== Proteins co-purifying with HA-tagged wild-type human SFPQ in untreated mouse N2A cells [1-134 of 268] ==

SFPQ is a nuclear RNA-binding protein of the DBHS family that forms heterodimers with NONO and PSPC1 and is a core component of paraspeckles; its mislocalisation to the cytoplasm is a feature of ALS. HA-tagged wild-type human SFPQ was expressed in mouse N2A neuroblastoma cells and immunoprecipitated, and co-purifying mouse proteins were compared with an empty-vector control. Using a human bait in mouse cells lets the tagged protein be told apart from the cells' own SFPQ.

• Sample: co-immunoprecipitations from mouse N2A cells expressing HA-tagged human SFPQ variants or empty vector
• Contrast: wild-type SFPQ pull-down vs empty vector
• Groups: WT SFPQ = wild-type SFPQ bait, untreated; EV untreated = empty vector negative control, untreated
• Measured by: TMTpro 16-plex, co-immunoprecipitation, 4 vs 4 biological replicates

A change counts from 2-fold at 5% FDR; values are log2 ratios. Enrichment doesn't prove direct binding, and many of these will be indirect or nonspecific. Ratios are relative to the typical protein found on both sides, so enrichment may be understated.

Of 3138 proteins tested, 268 were enriched.

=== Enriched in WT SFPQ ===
Gene name	Accession	Log2 fold change	q
Hnrnpdl	Q9Z130	+3.6	0.0003
Fus	P56959	+3.3	0.0004
Znf326	O88291	+3.3	0.001
Matr3	Q8K310	+3.3	0.0003
Dhx9	O70133	+3.3	0.0003
Rbmx	Q9WV02	+3.2	0.0004
Hnrnpc	Q9Z204	+3.2	0.0004
Raly	Q64012	+3.1	0.0004
Apobec3	Q99J72	+3.0	0.001
Hnrnpa2b1	O88569	+2.9	0.0007
Klhl12	Q8BZM0	+2.9	0.0009
Eif2ak2	Q03963	+2.9	0.0002
Hnrnpa3	Q8BG05	+2.8	0.0004
Rbm3	O89086	+2.8	0.002
Ilf3	Q9Z1X4	+2.8	0.0003
Fubp1	Q91WJ8	+2.8	0.04
Hnrnpl	Q8R081	+2.8	0.001
Ylpm1	Q9R0I7	+2.8	0.0003
Sfpq	Q8VIJ6	+2.8	0.0003
Nono	Q99K48	+2.8	0.0003
Pspc1	Q8R326	+2.7	0.0002
Rbmxl1	Q91VM5	+2.7	0.003
Rbm14	Q8C2Q3	+2.7	0.0004
Ngrn	Q99KS2	+2.7	0.01
Ilf2	Q9CXY6	+2.6	0.0003
Hnrnpab	Q99020	+2.6	0.0004
Hnrnpa0	Q9CX86	+2.6	0.0002
Hnrnph1	O35737	+2.6	0.0003
Tardbp	Q921F2	+2.6	0.0007
Caprin1	Q60865	+2.6	0.0008
Mov10	P23249	+2.6	0.0003
Ybx1	P62960	+2.6	0.0002
Ptbp3	Q8BHD7	+2.5	0.001
Rbm12b1	Q80YR9	+2.5	0.002
Rbms2	Q8VC70	+2.5	0.0003
Elavl1	P70372	+2.5	0.0003
Safb	D3YXK2	+2.5	0.0005
Hnrnpa1	P49312	+2.4	0.001
Tnrc6a	Q3UHK8	+2.4	0.0002
Pum2	Q80U58	+2.4	0.001
Ccar2	Q8VDP4	+2.4	0.0004
Pcbp3	P57722	+2.4	0.001
Helz2	E9QAM5	+2.4	0.0002
FAM120A	Q6A0A9	+2.4	0.0002
Hnrnpd	Q60668	+2.4	0.002
Hnrnpk	P61979	+2.4	0.0003
Elavl4	Q61701	+2.4	0.0002
Syncrip	Q7TMK9	+2.3	0.0003
Fxr2	Q9WVR4	+2.3	0.0002
Usp10	P52479	+2.3	0.0006
Igf2bp3	Q9CPN8	+2.3	0.0003
Elavl3	Q60900	+2.3	0.0006
Dhx30	Q99PU8	+2.3	0.0002
Nup42	Q8CIC2	+2.3	0.002
Fam120c	Q8C3F2	+2.2	0.0002
Upf1	Q9EPU0	+2.2	0.0002
G3bp1	P97855	+2.2	0.0003
Oasl1	Q8VI94	+2.2	0.0003
Casc3	Q8K3W3	+2.2	0.0002
Ptbp1	P17225	+2.2	0.0002
Fmr1	P35922	+2.1	0.0002
Paip2	Q9D6V8	+2.1	0.0003
Pabpc1	P29341	+2.1	0.0002
Hnrnpul2	Q00PI9	+2.1	0.001
G3bp2	P97379	+2.1	0.002
Zc3h11a	Q6NZF1	+2.1	0.0002
Larp1	Q6ZQ58	+2.1	0.0003
Srsf9	Q9D0B0	+2.1	0.0007
Ago2	Q8CJG0	+2.1	0.0002
Hnrnpu	Q8VEK3	+2.1	0.0002
Prkra	Q9WTX2	+2.1	0.0004
Ythdf1	P59326	+2.1	0.02
Zbp1	Q9QY24	+2.1	0.01
Safb2	Q80YR5	+2.1	0.001
Hnrnpf	Q9Z2X1	+2.1	0.001
Adar	Q99MU3	+2.0	0.0003
Stau2	Q8CJ67	+2.0	0.0003
Msi1	Q61474	+2.0	0.0002
Fxr1	Q61584	+2.0	0.0004
Ptbp2	Q91Z31	+2.0	0.005
Rbm45	Q8BHN5	+2.0	0.01
Nudt16l1	Q8VHN8	+2.0	0.01
Fam98a	Q3TJZ6	+2.0	0.0003
Rbms3	Q8BWL5	+2.0	0.04
Tial1	P70318	+2.0	0.005
Ncbp3	Q8BZR9	+2.0	0.0004
Ncoa5	Q91W39	+2.0	0.003
Ybx3	Q9JKB3	+1.9	0.0003
Pura	P42669	+1.9	0.004
Celf1	P28659	+1.9	0.002
Srsf10	Q9R0U0	+1.9	0.001
Elavl2	Q60899	+1.9	0.0002
Pcbp2	Q61990	+1.9	0.003
Purb	O35295	+1.9	0.001
Khdrbs1	Q60749	+1.9	0.0007
Dazap1	Q9JII5	+1.9	0.009
Lgals3bp	Q07797	+1.9	0.0006
Zfr	O88532	+1.9	0.0003
Rbm15b	Q6PHZ5	+1.9	0.007
Tnrc6c	Q3UHC0	+1.9	0.0003
Tdrd3	Q91W18	+1.9	0.0002
Paip1	Q8VE62	+1.9	0.004
Ncbp2	Q9CQ49	+1.9	0.0004
Znf830	Q8R1N0	+1.8	0.001
Tarbp2	P97473	+1.8	0.0005
Larp4b	Q6A0A2	+1.8	0.0003
Hnrnph2	P70333	+1.8	0.001
Lsm12	Q9D0R8	+1.8	0.001
Chtop	Q9CY57	+1.8	0.0004
Celf6	Q7TN33	+1.8	0.04
Zcchc8	Q9CYA6	+1.8	0.0004
Mkrn3	Q60764	+1.8	0.0008
Erh	P84089	+1.8	0.002
Akap1	O08715	+1.8	0.01
Ewsr1	Q61545	+1.8	0.001
Dhx36	Q8VHK9	+1.8	0.0003
Znf385a	Q8VD12	+1.8	0.002
Strbp	Q91WM1	+1.8	0.001
Tra2a	Q6PFR5	+1.8	0.002
Rbfox2	Q8BP71	+1.8	0.001
Hnrnpm	Q9D0E1	+1.7	0.0004
Ddx17	Q501J6	+1.7	0.001
Tnrc6b	Q8BKI2	+1.7	0.0003
Prrc2c	Q3TLH4	+1.7	0.006
Eif4g1	Q6NZJ6	+1.7	0.0004
Alyref	O08583	+1.7	0.0006
Atxn2l	Q7TQH0	+1.7	0.0006
Stau1	Q9Z108	+1.7	0.0003
Eif4e	P63073	+1.7	0.0009
Zfp36l2	P23949	+1.7	0.003
Pnpt1	Q8K1R3	+1.7	0.0003
Pum1	Q80U78	+1.7	0.0005
Eif4g3	Q80XI3	+1.7	0.0004
Helz	Q6DFV5	+1.7	0.0007

The enriched proteins are dominated by RNA-binding proteins, including the paraspeckle partners Nono, Pspc1 and Rbm14, many hnRNPs, and the ALS-linked proteins FUS, Matrin-3 and TDP-43. The mouse Sfpq entry most likely reflects endogenous SFPQ co-purifying with the bait, consistent with DBHS dimerisation. Because interactions can be bridged by RNA, not every enriched protein necessarily binds SFPQ directly.